Urm1 Ubiquitin-related modifier 1 in Mus musculus

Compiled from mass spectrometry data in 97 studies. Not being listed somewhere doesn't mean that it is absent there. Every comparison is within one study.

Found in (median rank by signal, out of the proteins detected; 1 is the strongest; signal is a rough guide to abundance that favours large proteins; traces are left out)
* muscle stem cells; rank 1800 of 6900 (1 study)
* astrocytes; rank 1700 of 6200 (1 study)
* MIN6 cells; rank 2100 of 8300 (1 study)
* bone marrow inflammatory monocytes; rank 2000 of 6700 (1 study)
* pancreatic epithelial cells; rank 1900 of 5400 (1 study)
* femur; rank 2200 of 6200 (1 study)
* forearm bone; rank 2600 of 6400 (1 study)
* hypothalamus; rank 2700 of 7100 (3 studies, 2500 to 3600)
* pelvis; rank 2600 of 6100 (1 study)
* cerebral cortex; rank 2800 of 7100 (4 studies, 1200 to 5400)
* skeletal muscle; rank 2900 of 7500 (2 studies, 2900 to 3000)
* Hoxb8 progenitor cells; rank 2300 of 4800 (1 study)
* IMG microglial cells; rank 3300 of 8100 (1 study)
* granulosa cells; rank 2200 of 3200 (1 study)
* embryonic fibroblasts; rank 3200 of 6700 (6 studies, 2300 to 4700)
* brain; rank 3400 of 7400 (9 studies, middle half 2600 to 4400)
* Hepa 1-6 cells; rank 3100 of 6100 (2 studies, 1100 to 5100)
* mast cells; rank 3200 of 6600 (1 study)
* pericytes; rank 2800 of 5000 (1 study)
* pluripotent stem cells; rank 3300 of 7000 (1 study)
* pancreatic cancer cells; rank 3400 of 7100 (1 study)
* hippocampus; rank 3300 of 6800 (5 studies, 1300 to 4700)
* calvarial osteoblasts; rank 2800 of 4800 (1 study)
* intestine; rank 3600 of 7800 (2 studies, 2900 to 4200)
* Ba/F3 cells; rank 3100 of 5700 (1 study)
* sciatic nerve; rank 3100 of 5900 (2 studies, 1700 to 4500)
* hippocampal neurons; rank 3800 of 8000 (1 study)
* heart; rank 3200 of 5700 (4 studies, 3000 to 4400)
* retina; rank 2900 of 4500 (1 study)
* cortex; rank 3600 of 6700 (1 study)
* hepatoma cells; rank 4200 of 8600 (1 study)
* microglia; rank 3700 of 6300 (3 studies, 3200 to 6000)
* neuroblastoma tumor; rank 4200 of 8200 (2 studies, 4200 to 4300)
* spleen; rank 4200 of 8100 (5 studies, 2800 to 4700)
* activated splenocytes; rank 3300 of 5000 (1 study)
* immortalized macrophages; rank 3300 of 4900 (1 study)
* BV-2 cells; rank 3700 of 6100 (2 studies, 3500 to 3800)
* epididymal white adipose tissue; rank 3900 of 6700 (2 studies, 3200 to 4600)
* AML cells; rank 3600 of 5600 (1 study)
* RAW264.7 cells; rank 3300 of 4900 (1 study)
* small intestine; rank 3900 of 6900 (1 study)
* B16-F10 cells; rank 4100 of 7400 (1 study)
* mini-oocytes; rank 3800 of 6000 (1 study)
* gonadal white adipocytes; rank 4200 of 7600 (1 study)
* spermatocytes; rank 4100 of 7000 (1 study)
* nucleus accumbens; rank 3600 of 5400 (1 study)
* colon; rank 4700 of 8800 (3 studies, 3400 to 5700)
* round spermatids; rank 4200 of 7000 (1 study)
* bEnd.3 cells; rank 3700 of 5300 (2 studies, 3600 to 3800)
* embryonic stem cells; rank 4300 of 7200 (5 studies, 3900 to 5000)
* T cells; rank 4400 of 7400 (1 study)
* thalamus; rank 4800 of 8800 (1 study)
* liver; rank 4400 of 7200 (5 studies, 3100 to 4700)
* lung; rank 4900 of 8800 (2 studies, 4600 to 5200)
* kidney; rank 4500 of 7400 (5 studies, 2700 to 4900)
* neural stem cells; rank 4100 of 6000 (2 studies, 2000 to 6200)
* spermatogonia; rank 4600 of 7300 (1 study)
* MutuDC cells; rank 4400 of 6400 (1 study)
* CD8+ T cells; rank 5000 of 7900 (1 study)
* stomach; rank 5100 of 7700 (2 studies, 4700 to 5500)
* large intestine; rank 5000 of 7300 (1 study)
* ovary; rank 5200 of 7900 (1 study)
* Th2 cells; rank 5000 of 7200 (1 study)
* embryo head; rank 5100 of 7400 (1 study)
* glomeruli; rank 5900 of 9700 (1 study)
* blood progenitor cells; rank 5800 of 8300 (1 study)

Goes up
* activated vs naive, in primary B cells from mouse lymph nodes: 21× (n=3)
* Psmb7 knockout vs ROSA control knockout, both stimulated with LPS, in RAW264.7-Dox-Cas9 mouse macrophage cells with Cas9 induced by doxycycline: 1.8× (n=3)
* cold (5 °C) vs thermoneutral (30 °C), 3 weeks, in subcutaneous white adipose tissue of male C57BL/6J mice: 1.5× (n=5)

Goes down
* 72 h of epiblast-like cell induction vs untreated, in mouse embryonic stem cells (E14TG2a) differentiated towards epiblast-like cells: 1.6× (n=4)
* serum/LIF steady state vs 2iL ground state, in mouse E14Tg2a embryonic stem cells: 3× (n=3)
* epiblast-like stem cells (72 h) vs 2iL ground state, in mouse E14Tg2a embryonic stem cells: quantified only in 2iL ground state (n=3)
* 2iL to serum/LIF for 3 days vs 2iL, in mouse E14Tg2a embryonic stem cells: quantified only in 2iL ground state (n=3)
* 2iL to serum/LIF for 7 days vs 2iL, in mouse E14Tg2a embryonic stem cells: 1.8× (n=3)
* Elp3 knockout vs control, both with 50 nM rapamycin, in mouse EPP2 pancreatic cancer cells with doxycycline-induced Cas9: 1.5× (n=5)
* 50 nM rapamycin (40 h) vs DMSO in Elp3 knockout cells, in mouse EPP2 pancreatic cancer cells with doxycycline-induced Cas9: 1.5× (n=5)
* IgE and IL-33 vs untreated, in cultured primary mouse mast cells: 1.6× (n=4)

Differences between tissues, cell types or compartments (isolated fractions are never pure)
* dorsal spinal cord vs dorsal root ganglia, in Mus musculus: 2.9× higher (n=6)
* lung vs liver, ZT7, in Mus musculus nuclear extract: 2.6× higher (n=3)